## LOC100282981 (Glyceraldehyde-3-phosphate dehydrogenase), Zea mays

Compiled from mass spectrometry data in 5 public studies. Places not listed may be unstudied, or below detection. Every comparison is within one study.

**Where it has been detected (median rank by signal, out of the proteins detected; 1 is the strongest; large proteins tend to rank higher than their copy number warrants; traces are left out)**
- callus | rank 220 of 1400 (1 study)
- embryo | rank 270 of 1700 (1 study)
- root (Zea mays with Herbaspirillum seropedicae) | rank 320 of 1000 (1 study)
- root | rank 430 of 1100 (2 studies, 350 to 510)
- leaf | rank 840 of 1500 (1 study)

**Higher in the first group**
- leaves of drought-sensitive popcorn inbred line L61 (Zea mays var. everta); water stress vs well-watered: quantified only in sensitive stressed (n=3)
- leaves of popcorn maize seedlings of the osmotic-tolerant inbred line 1824-2; PEG osmotic stress vs control in tolerant line: 1.9-fold (n=3)